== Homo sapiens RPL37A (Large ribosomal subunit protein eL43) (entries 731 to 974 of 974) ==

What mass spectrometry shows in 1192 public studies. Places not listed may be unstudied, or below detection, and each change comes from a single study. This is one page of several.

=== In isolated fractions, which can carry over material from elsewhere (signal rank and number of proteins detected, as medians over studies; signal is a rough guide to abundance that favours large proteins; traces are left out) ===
myeloma plasma cells, cell surface: no. 150 of 2000 (1 study)
K562 cells, mitochondria insoluble fraction: no. 180 of 2700 (1 study)
NLF cells, plasma membrane: no. 240 of 4300 (1 study)
REH cells, cell surface: no. 190 of 2300 (1 study)
AMO-1 cells, cell surface: no. 210 of 2600 (1 study)
THP-1 macrophages, culture medium: no. 93 of 430 (1 study)
HEK293F cells, nucleus: no. 320 of 5100 (1 study)
U2OS cells, microtubule-enriched residue: no. 240 of 2800 (1 study)
SEM cells, cell surface: no. 220 of 2400 (1 study)
SH-SY5Y cells, plasma membrane: no. 340 of 4600 (1 study)
AC16 cells, extracellular vesicles: no. 230 of 2000 (1 study)
BV-173 cells, cell surface: no. 260 of 2500 (1 study)
CD138+ myeloma plasma cells, cell surface: no. 130 of 510 (1 study)
lung, insoluble fraction: no. 230 of 1400 (1 study)
IMR-5 cells, plasma membrane: no. 410 of 4500 (1 study)
induced pluripotent stem cells, mitochondria-enriched membranes: no. 360 of 3300 (1 study)
H1299 cells, nuclear inclusions: no. 380 of 3300 (1 study)
HEK293 cells, exported nanoparticle-condensate complexes: no. 330 of 2500 (1 study)
MDA-MB-231 cells, membranes: no. 440 of 4300 (1 study)
C91/PL cells, virions (Homo sapiens with Human T-lymphotropic virus 1): no. 310 of 2100 (1 study)
A549 cells, early endosomes (Homo sapiens with Influenza A virus): no. 590 of 7400 (1 study)
MDA-MB-231 cells, nucleus: no. 470 of 4600 (1 study)
TOM-1 cells, cell surface: no. 330 of 2300 (1 study)
MDA-MB-231 cells, extracellular vesicles: no. 290 of 1800 (1 study)
16HBE14o- cells, microvesicles: no. 440 of 3800 (1 study)
NCCIT cells, membranes: no. 420 of 3400 (1 study)
THP-1 macrophages, lipid droplets: no. 300 of 1600 (1 study)
HEK293 cells, extracellular vesicles: no. 220 of 770 (1 study)
KE-37 cells, centrosomes: no. 430 of 3000 (1 study)
SUP-B15 cells, cell surface: no. 390 of 2300 (1 study)
breast fibroblasts, extracellular vesicles: no. 280 of 1100 (1 study)
SK-N-BE(2)-C cells, plasma membrane: no. 600 of 4900 (1 study)
ARPE-19 cells, extracellular vesicles: no. 360 of 1700 (1 study)
kidney organoids, cellular fraction: no. 560 of 4100 (1 study)
T24 cells, extracellular matrix: no. 260 of 880 (1 study)
engineered vascular tissue, soluble extract: no. 810 of 8100 (1 study)
Jurkat cells, extracellular vesicles: no. 550 of 3600 (1 study)
kidney organoids, extracellular matrix: no. 550 of 3500 (1 study)
stomach, ultrafiltrate below 10 kDa: no. 390 of 1700 (1 study)
MDA-MB-231 cells, cytosol: no. 640 of 4200 (1 study)
HEK293 cells, nucleoplasm: no. 600 of 3700 (2 studies, 520 to 690)
PNT2 cells, membranes: no. 560 of 3000 (1 study)
HCT116 cells, membranes: no. 630 of 3800 (1 study)
MIA PaCa-2 cells, cell surface: no. 390 of 1300 (1 study)
16HBE14o- cells, microvesicles (Homo sapiens with Mycobacteroides abscessus): no. 720 of 4500 (1 study)
RL95-2 cells, extracellular vesicles: no. 400 of 1400 (1 study)
RPMI 8226 cells, cell surface: no. 580 of 2900 (2 studies, 470 to 690)
HCT116 cells, nucleus: no. 630 of 3100 (2 studies, 510 to 750)
fibroblasts, organelles (Homo sapiens with Murine respirovirus): no. 930 of 6700 (1 study)
fibroblasts, organelles: no. 930 of 6700 (1 study)
A549 cells, late endosomes (Homo sapiens with Influenza A virus): no. 980 of 7200 (1 study)
iPSC-derived astrocytes, extracellular vesicles (Homo sapiens with JC polyomavirus): no. 700 of 3600 (1 study)
liver, microsomes: no. 730 of 3800 (1 study)
SH-SY5Y cells, cell surface: no. 580 of 2300 (1 study)
HEK293T cells, extracellular vesicles: no. 560 of 2100 (3 studies, 480 to 610)
NCI-H358 tumoroids, extracellular matrix extract: no. 620 of 2500 (1 study)
pancreatic stellate cells, cell surface: no. 520 of 1800 (1 study)
vascular smooth muscle cells, extracellular vesicles: no. 800 of 3900 (1 study)
spinal cord, synaptoneurosomes: no. 970 of 5500 (1 study)
U2OS cells, chromatin: no. 750 of 3100 (1 study)
rhabdomyosarcoma cells, membranes: no. 900 of 4500 (1 study)
cerebral cortex, microvessels: no. 1100 of 6100 (1 study)
SK-BR-3 cells, membranes: no. 680 of 2500 (1 study)
apoptotic bodies, extracellular vesicles: no. 660 of 2200 (1 study)
RPE1 cells, DNA-protein cross-links: no. 660 of 2200 (1 study)
MEG-01 cells, secretome: no. 690 of 2300 (1 study)
MCF7 cells, extracellular vesicles: no. 730 of 2600 (1 study)
HCT116 cells, cytoplasm: no. 820 of 3200 (1 study)
glioblastoma cells, mitochondria-associated membranes: no. 1200 of 7500 (1 study)
fibroblasts, mitochondria-enriched membranes: no. 800 of 3100 (1 study)
HCT116 cells, mitochondria: no. 760 of 2700 (1 study)
MOLM-14 cells, extracellular vesicles: no. 780 of 2800 (1 study)
NB-EBC1 cells, plasma membrane: no. 1100 of 5000 (1 study)
BLaER1 cells, chromatin: no. 1100 of 4800 (1 study)
Huh7 cells, cytoplasm: no. 1200 of 5700 (1 study)
fibroblasts, nucleus (Homo sapiens with Murine respirovirus): no. 1300 of 6600 (1 study)
liver, low-speed pellet: no. 980 of 3600 (1 study)
LAPC-4 cells, extracellular vesicles: no. 1300 of 5600 (1 study)
neuroblastoma xenograft, plasma membrane: no. 1200 of 4300 (1 study)
SK-N-AS cells, plasma membrane: no. 1200 of 4400 (1 study)
fibroblasts, nucleus: no. 1500 of 6600 (1 study)

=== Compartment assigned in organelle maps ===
ribosome: Flp-In 293 cells, U2OS cells, SGBS adipocytes, THP-1 cells, iNeurons, CFBE41o- cells

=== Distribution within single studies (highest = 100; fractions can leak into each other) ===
hepatocytes 100, hepatic stellate cells 78, liver sinusoidal endothelial cells 67, Kupffer cells 20
KOPN-8 cells cell surface 100, EBV B lymphoblastoid cells cell surface 65, BEL-1 cells cell surface 61, RS4;11 cells cell surface 53, down to SUP-B15 cells cell surface 14
Kasumi-1 cells 100, OCI-AML2 cells 98, KG-1 cells 94, U-937 cells 93, down to ME-1 cells 36
SU.86.86 cells 100, KYSE-270 cells 72, COR-L24 cells 47, TT cells 39
PNT2 cells membranes 100, SK-BR-3 cells membranes 72, Caco-2 cells membranes 33
stromal vascular fraction 100, white adipose tissue 76, adipocytes 44
K562 cells 100, A431 cells 78, SK-MEL-147 cells 57, NCI-H1975 cells 51, down to MCF7 cells 36
PANC-1 cells 100, SW1990 cells 39, MIA PaCa-2 cells 25, Panc 10.05 cells 19, down to AsPC-1 cells 12
pancreatic stellate cells 100, PANC-1 and stellate cell co-culture 10, PANC-1 cells 9
pancreatic stellate cells 100, PANC-1 cells 48, PANC-1 and stellate cell co-culture 42
ES-2 cells 100, JHOC-5 cells 87, NIH:OVCAR-3 cells 79, SK-OV-3 cells 69, down to A2780 cells 37
fractions of neural stem cells: cytosol 100, whole 87, nucleus 49
fractions of HEK293T cells: microsomes 100, REEP5-positive ER membrane vesicles 27, whole 17
fractions of HEK293T cells: microsomes 100, whole 9, SEC61b-positive ER membrane vesicles 5
fractions of MDA-MB-231 cells: blebbisomes 100, motile vesicles 73, large extracellular vesicles 69, small extracellular vesicles 43

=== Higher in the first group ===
gemcitabine (20 nM, 24 h) vs untreated, in human A375 melanoma cells: 2.3× (n=3)
EBV infection (2 days) vs uninfected, in primary B cells isolated from human peripheral blood and cultured: 1.5× (n=3)
EBV infection (4 days) vs uninfected, in primary B cells isolated from human peripheral blood and cultured: 1.5× (n=3)
EBV infection (7 days) vs uninfected, in primary B cells isolated from human peripheral blood and cultured: 1.5× (n=3)
EBV infection (14 days) vs uninfected, in primary B cells isolated from human peripheral blood and cultured: 1.3× (n=3)
paraquat (100 µM, 24 h) vs untreated, in primary human brain microvascular endothelial cells: 2× (n=3)
triple-negative breast tumor vs matched adjacent non-tumor tissue, in surgically resected breast tissue from patients with triple-negative breast cancer: 2.9× (n=9)
colorectal cancer tumor vs adjacent normal tissue, in colon tissue from colorectal cancer patients: 1.7× (n=45)
IL-1β vs vehicle control, in human HaCaT keratinocyte cell pellets: 1.8× (n=5)
IFNγ vs untreated, in human HAP1 wild-type cells: 2.4× (n=3)
IFNγ vs untreated, in TAP2 knockout cells, in human HAP1 TAP2 knockout cells: 1.5× (n=3)
CSC-enriched spheroids in serum-free 3D culture vs adherent parental cells in serum-containing medium, in human HCT116 colorectal cancer cells: 1.6× (n=3)
AOX expression in COX6B1 knockout vs COX6B1 knockout, in human HEK293 cells: 1.7× (n=3)
ATP5F1B knockout vs wild type, in human HEK293 cells: 1.7× (n=3)
cysteine-free medium vs complete medium (24 h), in human HEK293T cells: 1.5× (n=4)
HK83 Δtle5 Δglh vs wild-type HK83, both with A. actinomycetemcomitans JP2, in immortalized human gingival keratinocyte HGEK-16 cells: 3.3× (n=6)
50 µM mitragynine (24 h) vs DMSO vehicle, in human HT-29 colorectal adenocarcinoma cells: 2.1× (n=5)
MERS-CoV infection (24 h) vs mock, in human Huh7 hepatoma cells: 1.3× (n=3)
heat shock (1 h recovery) vs mock shock, in NP-40-soluble proteins of human K562 cells: 1.4× (n=3)
severe alcohol-related hepatitis vs healthy liver, in RIPA-insoluble protein fraction of human liver tissue: 2.2× (n=11)
lung tumor vs normal tumor-adjacent tissue, in lung tissue of non-small cell lung cancer patients: 1.5× (n=25)
wild-type CXCR4 overexpression vs control, in human MDA-MB-231 breast cancer cells: 3.2× (n=3)
formalin-fixed paraffin-embedded vs fresh frozen preservation, in WHO grade I meningioma tumour tissue from patients: 3.2× (n=8)
LPS (4 h) vs untreated, in human monocyte-derived dendritic cells differentiated in culture from blood monocytes: 1.5× (n=5)
IGF1 supplementation vs none, day 3 of differentiation, in primary human myotubes differentiated in culture from skeletal muscle myoblasts in serum-free medium: 1.7× (n=4)
doxycycline-induced CDS2 knockout vs DMSO vehicle, in human OMM2.5 uveal melanoma cells expressing Cas9 with a doxycycline-inducible CDS2 sgRNA: 1.4× (n=3)
cisplatin-induced drug-resistant cells vs parental, in single human PC3 prostate cancer cells: 2.5× (n=72)
48 h after enzymatic dissociation vs undissociated monolayer, in human induced pluripotent stem cell-derived retinal pigment epithelium monolayers: 2.1× (n=3)
Semliki Forest virus infection vs mock, in human THP-1 cells: 1.7× (n=4)

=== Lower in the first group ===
ITM2B knockdown vs control, in migrasomes purified from human 786-O renal carcinoma cells: 1.5× (n=3)
vemurafenib (24 h) vs untreated, in human A375 melanoma cells: 1.8× (n=3)
SARS-CoV-2 infection vs mock, in primary human brain astrocytes cultured from healthy cortical tissue: 1.4× (n=3)
HIV-1 and SARS-CoV-2 co-infection vs mock, in primary human brain astrocytes cultured from healthy cortical tissue: 1.3× (n=3)
prototypic OROV BeAn infection vs mock, in brain organoids derived from human induced pluripotent stem cells: 4.8× (n=3)
novel reassortant OROV infection vs mock, in brain organoids derived from human induced pluripotent stem cells: 2.5× (n=3)
TWS119 (7 µmol/L) vs DMSO, in chronically stimulated human primary CD8+ T cells expanded in culture: 2.8× (n=3)
day 25 vs day 0 of differentiation, in human cerebral organoids derived from stem cells: 1.3× (n=4)
day 43 vs day 0 of differentiation, in human cerebral organoids derived from stem cells: 1.8× (n=4)
day 70 vs day 0 of differentiation, in human cerebral organoids derived from stem cells: 2.1× (n=4)
day 120 vs day 0 of differentiation, in human cerebral organoids derived from stem cells: 2× (n=4)
14 days of differentiation (PBS) vs undifferentiated, in human neural stem cells differentiated in culture for 14 days vs human neural stem cells in culture: 1.5× (n=3)
120 days of differentiation vs undifferentiated stem cells, in human neocortex-derived neuroepithelial stem cell cultures: 1.6× (n=2)
embryoid body differentiation vs undifferentiated stem cells, in embryoid bodies differentiated from human H9 embryonic stem cells vs human H9 embryonic stem cells: 1.3× (n=3)
embryoid body differentiation vs undifferentiated stem cells, in embryoid bodies differentiated from human HS980 embryonic stem cells vs human HS980 embryonic stem cells: 1.3× (n=3)
polychromatophilic stage vs late basophilic stage, in FACS-sorted erythroid cells from in vitro differentiation of human CD34+ hematopoietic stem and progenitor cells: 1.7× (n=4)
neoplastic parenchyma vs histologically healthy acinar parenchyma, in microdissected parenchymal regions of pancreas from pancreatic ductal adenocarcinoma patients: 2.3× (n=9)
5 µM FRB44 vs untreated, in patient-derived GNS166 glioma stem cells cultured as adherent neural stem cell cultures: 1.8× (n=4)
UVA irradiation (24 h) vs unirradiated, in human HaCaT keratinocyte cell line: 1.5× (n=5)
heat shock vs control, in crude chromatin fraction of human HEK293 cells: 2.3× (n=3)
AAV5 triple transfection (72 h) vs mock transfection, in human FreeStyle 293-F (HEK293) suspension cells: 1.8× (n=3)
chronic heat stress 39 °C for 4 days vs 37 °C, wild type, in human HEK293T cells: 1.6× (n=3)
chronic heat stress 39 °C for 4 days vs 37 °C, Hsp90α knockout, in human HEK293T cells: 1.7× (n=3)
chronic heat stress 39 °C for 4 days vs 37 °C, Hsp90β knockout, in human HEK293T cells: 1.7× (n=3)
TIMMDC1 knockout vs wild type, in human HEK293T cells: 1.8× (n=3)
day 12 of hepatogenic differentiation vs day 0 undifferentiated, in human induced pluripotent stem cells undergoing hepatogenic differentiation: 2× (n=4)
day 12 of HC3X differentiation vs day 0 undifferentiated, in human induced pluripotent stem cells undergoing hepatogenic differentiation: 2.1× (n=4)
day 20 of HC3X differentiation vs day 0 undifferentiated, in human induced pluripotent stem cells undergoing hepatogenic differentiation: 2.3× (n=4)
HCMV infection (48 h) vs mock, in ZAP knockout cells, in human HFF-1 foreskin fibroblasts: 1.8× (n=4)
PSTK knockout vs wild type, both treated with BSO, in human HT-1080 cells: 1.6× (n=5)
poliovirus (3 h) vs mock, in polysomes isolated from human Huh7 cells: 3.5× (n=3)
poliovirus (4 h) vs mock, in polysomes isolated from human Huh7 cells: 3.9× (n=3)
day 7 vs day 0 of differentiation, in human imBMEP-A immortalized bone marrow erythroid progenitor cells: 2.5× (n=8)
Ngn2-induced neurons (18 days) vs hiPSCs, in human hiPSC-derived Ngn2-induced neurons vs human hiPSCs: 1.8× (n=2)
day 4 vs day 0 of neuronal differentiation, in H9 human embryonic stem cells differentiating into induced neurons by NGN2 induction: 1.4× (n=2)
day 6 vs day 0 of neuronal differentiation, in H9 human embryonic stem cells differentiating into induced neurons by NGN2 induction: 1.7× (n=2)
9 days of differentiation vs undifferentiated iPSCs, in human iPSC-derived NGN2-induced glial-free excitatory neurons (igNeurons) differentiated from iPSCs: 2.9× (n=3)
day 40 neurons vs undifferentiated iPSCs, in human iPSC-derived NGN2-induced glial-free excitatory neurons (igNeurons) differentiated from iPSCs: 3.6× (n=3)
day 7 of neuronal induction vs undifferentiated iPSCs, in human iPSC-derived cells carrying doxycycline-inducible NGN2, cultured feeder-free: 2.1× (n=3)
day 14 of neuronal induction vs undifferentiated iPSCs, in human iPSC-derived cells carrying doxycycline-inducible NGN2, cultured feeder-free: 2.1× (n=3)
pro-fibrotic conditions (no bFGF, higher seeding density) vs control (bFGF), in decellularized extracellular matrix deposited by iPSC-derived cardiac fibroblasts: 1.8× (n=3)
day 60 vs day 5 of maturation, cTnC D65A mutant, in human iPSC-derived cardiomyocytes: 3.9× (n=3)
day 17 of differentiation vs day 0, in human induced pluripotent stem cells differentiated into keratinocytes in culture: 1.8× (n=5)
day 28 of neuronal differentiation vs undifferentiated iPSCs, in human KOLF2.1J iPSCs differentiated into neurons in culture: 2.1× (n=5)
day 5 vs day 0 of doxycycline-induced NGN3 differentiation, in human NGN3-inducible iPSC-derived neurons (NGN3m line) differentiated in culture: 2× (n=3)
day 5 vs day 3 of doxycycline-induced NGN3 differentiation, in human NGN3-inducible iPSC-derived neurons (NGN3m line) differentiated in culture: 1.5× (n=3)
day 7 of differentiation vs day 0 iPSCs, in human Ff-I01 iPSCs differentiated into hepatocyte-like cells in 2D culture: 1.9× (n=3)
day 9 of differentiation vs day 0 iPSCs, in human Ff-I01 iPSCs differentiated into hepatocyte-like cells in 2D culture: 1.4× (n=3)
day 13 of differentiation vs day 0 iPSCs, in human Ff-I01 iPSCs differentiated into hepatocyte-like cells in 2D culture: 1.4× (n=3)
day 17 of differentiation vs day 0 iPSCs, in human Ff-I01 iPSCs differentiated into hepatocyte-like cells in 2D culture: 1.5× (n=2)
PMA vs untreated, in SNORD98-inactivated cells, in human K562 cells with SNORD98 gene inactivated: 1.7× (n=4)
PMA vs untreated, in SNORD91A-inactivated cells, in human K562 cells with SNORD91A gene inactivated: 1.6× (n=4)
10-fold excess cysteine vs complete medium (24 h), in human K562 cells: 1.6× (n=4)
TGF-β1 (48 h) vs untreated, in culture medium of human kidney PDGFRβ+ mesenchymal cells: 1.3× (n=3)
differentiation day 1 (24 h) vs proliferating myoblasts (day -1), in immortalized human KM155C25 skeletal muscle satellite cells: 1.6× (n=3)
differentiation day 2 (48 h) vs proliferating myoblasts (day -1), in immortalized human KM155C25 skeletal muscle satellite cells: 1.5× (n=3)
differentiation day 3 (72 h) vs proliferating myoblasts (day -1), in immortalized human KM155C25 skeletal muscle satellite cells: 2.3× (n=3)
differentiation day 4 (96 h) vs proliferating myoblasts (day -1), in immortalized human KM155C25 skeletal muscle satellite cells: 2.4× (n=3)
bicalutamide-resistant vs parental, in human LNCaP prostate cancer cells grown in 2D culture: 2.4× (n=3)
apalutamide-resistant vs parental, in human LNCaP prostate cancer cells grown in 2D culture: 2.3× (n=3)
day 15 of differentiation vs day 0, wild type, in human LUHMES cells differentiated towards neurons in culture: 2.7× (n=3)
palbociclib (7 days) vs DMSO, in serum-containing medium, in human MDA-MB-231 breast cancer cells: 1.6× (n=2)
palbociclib (7 days) vs DMSO, in serum-free culture medium of human MDA-MB-231 breast cancer cells: 1.3× (n=3)
MDA-MB-231 triple-negative breast cancer cells vs non-tumorigenic MCF-10A cells, in human MDA-MB-231 breast cancer cells vs human MCF-10A breast epithelial cells: 1.6× (n=9)
radioresistant vs parental (radiosensitive), in human MDA-MB-231 triple-negative breast cancer cells: 1.7× (n=3)
100 nM crenolanib vs DMSO control, in extracellular vesicles secreted by human MOLM-14 acute myeloid leukemia cells: 1.5× (n=3)
10 nM crenolanib plus 50 nM HPI-1 vs DMSO control, in extracellular vesicles secreted by human MOLM-14 acute myeloid leukemia cells: 1.6× (n=3)
differentiation time point 10 vs time point 1, in human iPSC-derived patterned motor neurons: 2.2× (n=2)
day 21 neural stem cells vs day 0 iPSCs, in 3D neural stem cell spheroids derived from human SBAD2 iPSCs by neural induction vs human SBAD2 induced pluripotent stem cells: 3.1× (n=5)
acinar cell carcinoma vs normal, in formalin-fixed paraffin-embedded pancreas tissue from people: 1.7× (n=9)
pancreatoblastoma vs normal, in formalin-fixed paraffin-embedded pancreas tissue from people: 1.5× (n=9)
pancreatic ductal adenocarcinoma vs normal, in formalin-fixed paraffin-embedded pancreas tissue from people: 2.9× (n=9)
500 nM brequinar (7 days) vs DMSO, in human PaTu-8902 pancreatic cancer cells: 1.4× (n=3)
5 uM brequinar (7 days) vs DMSO, in human PaTu-8902 pancreatic cancer cells: 1.8× (n=3)
5 uM brequinar (24 h) vs DMSO, in human PaTu-8988T pancreatic cancer cells: 1.4× (n=3)
olaparib plus abiraterone (24 h) vs untreated, in patient-derived organoids from metastatic prostate cancer (line B110L): 1.8× (n=2)
olaparib plus abiraterone vs olaparib alone (24 h), in patient-derived organoids from metastatic prostate cancer (line B110L): 1.7× (n=2)
day 18 vs day 0 of neuronal induction, 2D culture, in human ReNcell neural stem cells differentiated into neurons: 1.7× (n=2)
differentiated vs undifferentiated, wild type, in human SH-SY5Y neuroblastoma cells: 2.2× (n=3)
retinoic acid in 10% FBS for 6 days vs undifferentiated, in human SH-SY5Y neuroblastoma cells: 1.6× (n=3)
retinoic acid then retinoic acid plus TPA in 10% FBS for 6 days vs undifferentiated, in human SH-SY5Y neuroblastoma cells: 1.8× (n=3)
retinoic acid in 3% FBS for 6 days vs undifferentiated, in human SH-SY5Y neuroblastoma cells: 1.6× (n=3)
periprosthetic joint infection vs non-infectious arthroplasty failure, in sonicate fluid from arthroplasty components removed at revision surgery from people: 2.3× (n=24)
MZ1-resistant vs parental, in human SUM159 breast cancer cells: 1.5× (n=4)
DON vs untreated, in human U1 promonocytic cells latently infected with HIV-1: 1.4× (n=3)
DON plus prostratin vs untreated, in human U1 promonocytic cells latently infected with HIV-1: 1.4× (n=3)
10 µM L41 (72 h) vs untreated, in human U251 glioblastoma cells: 1.6× (n=3)
temozolomide for 6 days vs untreated, in human U251 glioblastoma cells under continuous temozolomide treatment: 3× (n=5)
H2O2 (60 min) vs untreated, in chromatin fraction of human U2OS cells: 1.8× (n=4)
prostratin vs untreated, in human U937 promonocytic cells: 1.4× (n=3)
DON plus prostratin vs untreated, in human U937 promonocytic cells: 1.4× (n=3)
TBXT-inhibiting DARPin D4 vs control DARPin E3_5, both with non-targeting sgRNA, in human UM-Chor1 chordoma cells expressing Cas9: 1.7× (n=3)
TBXT-inhibiting DARPin D4 vs control DARPin E3_5, both with IGFBP3 knockout, in human UM-Chor1 chordoma cells expressing Cas9: 2× (n=3)
reconditioning with whole blood vs decellularized, in tissue-engineered human veins: 2.1× (n=15)
TA shRNA knockdown vs wild type (10 days), in human WaGa Merkel cell carcinoma cells: 1.7× (n=3)

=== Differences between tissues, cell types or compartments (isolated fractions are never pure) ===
late vs early endosomes, infected without amphotericin B, in Homo sapiens A549 cells: 1.7× lower (n=3)
primary adipocytes vs stromal vascular fraction, in Homo sapiens: 2× lower (n=7)
nucleus vs cytosol, resting cells, in Homo sapiens CD4+ T cells: 2.1× lower (n=3)
membrane/organelle fraction vs cytosol, resting cells, in Homo sapiens CD4+ T cells: 2.3× lower (n=3)
isolated cerebral vessels vs bulk cortical tissue, in cortical brain tissue of healthy adult humans: 2.9× higher (n=4)
nucleus vs cytoplasm in mock-infected cells, in Homo sapiens cultured cells: 3.6× higher (n=4)
supermeres vs extracellular vesicle pellet, 3D culture, in conditioned medium of human DiFi colorectal cancer cells: quantified only in EV pellet 3D (n=3)
nuclear vs cytoplasmic fraction, mock-infected, in Homo sapiens foreskin fibroblasts: 1.5× lower (n=3)
nuclear fraction vs cytoplasmic fraction, in Homo sapiens HEK293F cells: 2× lower (n=4)
microsomes vs cell lysate, in human HEK293T cells expressing cleavable epitope-tagged REEP5: 5.6× higher (n=3)
microsomes vs cell lysate, in human HEK293T cells expressing cleavable epitope-tagged SEC61b: 10× higher (n=3)
MoVes vs small EVs, in extracellular vesicles from human MDA-MB-231 breast cancer cells: 1.8× higher (n=3)
nucleus vs whole cell input, in human neural stem cells: 1.8× lower (n=4)
nucleus vs cytosol, in human neural stem cells: 2× lower (n=4)
hSYN1::dTomato+ neurons vs SOX2::EGFP+ progenitors at day 40, in Homo sapiens: 1.5× higher (n=3)
ductal organoids vs exocrine tissue, in Homo sapiens: 2.9× lower (n=2)
islets vs exocrine tissue, non-pregnant, in Homo sapiens: 2.4× lower (n=6)
PC3 vs 22RV1 cells, both vehicle controls in full medium, in Homo sapiens: 2.3× higher (n=2)
RKO cells vs iPSCs, in Homo sapiens: 1.5× lower (n=3)
small extracellular vesicles vs cell lysate, in human SW480 colorectal cancer cells: 4.5× lower (n=3)
large extracellular vesicles vs cell lysate, in human SW480 colorectal cancer cells: 4.5× lower (n=3)
large extracellular vesicles vs cell lysate, in human SW620 colorectal cancer cells: 4.7× lower (n=3)

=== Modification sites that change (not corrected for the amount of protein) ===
S59 phosphorylation (P61513): 18 nM carfilzomib (24 h) vs DMSO, in human MM.1S multiple myeloma cells: 12× higher (n=3)